# Arabidopsis thaliana AGL8 Agamous-like MADS-box protein AGL8

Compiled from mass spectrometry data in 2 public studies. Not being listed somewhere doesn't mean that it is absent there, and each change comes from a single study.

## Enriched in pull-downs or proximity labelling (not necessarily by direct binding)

* anti-GFP pull-downs from nuclear extracts of induced inflorescences of Arabidopsis thaliana pSPL:SPL-GFP pAP1:AP1-GR ap1 cal plants at 9 days after induction vs nuclear extracts of induced inflorescences of Arabidopsis thaliana pSPL:SPL-GFP pAP1:AP1-GR ap1 cal plants at 9 days after induction | SPL-GFP anti-GFP pull-down vs input | 3.7x (n=4)
* anti-GFP immunoprecipitates from nuclei of inflorescence meristems of Arabidopsis thaliana 35S:AP1-GR ap1 cal plants | FUL-GFP pull-down vs control anti-GFP IP without FUL-GFP | quantified only in IM FUL-GFP IP (n=2)
* anti-GFP immunoprecipitates from nuclei of stage 12-16 pistils of Arabidopsis thaliana | FUL-GFP pull-down vs control anti-GFP IP without FUL-GFP | quantified only in Pistil FUL-GFP IP (n=3)